I79_015303 (Ubiquitin carboxyl-terminal hydrolase 47), Cricetulus griseus

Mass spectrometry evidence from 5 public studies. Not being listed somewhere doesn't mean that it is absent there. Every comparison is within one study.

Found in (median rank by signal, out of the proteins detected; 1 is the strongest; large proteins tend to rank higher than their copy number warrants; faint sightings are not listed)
• CHO-K1 cells [no. 1100 of 4400 (3 studies, 900 to 1900)]
• CHO cells [no. 570 of 1100 (1 study)]
• V79 cells [no. 1400 of 2200 (1 study)]
• CHO-K1GS cells [no. 2800 of 4700 (1 study)]